TG 18:1_20:4_22:5

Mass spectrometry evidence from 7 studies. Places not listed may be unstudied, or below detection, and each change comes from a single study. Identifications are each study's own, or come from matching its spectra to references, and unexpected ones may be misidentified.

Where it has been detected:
* liver (Mus musculus)	2 studies
* U2OS cells (Homo sapiens)	1 study
* adrenal gland (Mus musculus)	1 study
* blood serum (Mus musculus)	1 study
* adipose tissue (Mus musculus)	1 study
* bone marrow-derived macrophages (Mus musculus)	1 study

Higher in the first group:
* bone marrow-derived macrophages from mice | LPS plus IFNγ vs untreated | 2.6× (n=4)
* human U2OS osteosarcoma cells expressing Dmr-PERK | dimerizer (8 h) vs untreated | 2.3× (n=3)
* human U2OS osteosarcoma cells expressing Dmr-PERK | dimerizer (24 h) vs untreated | 4.3× (n=3)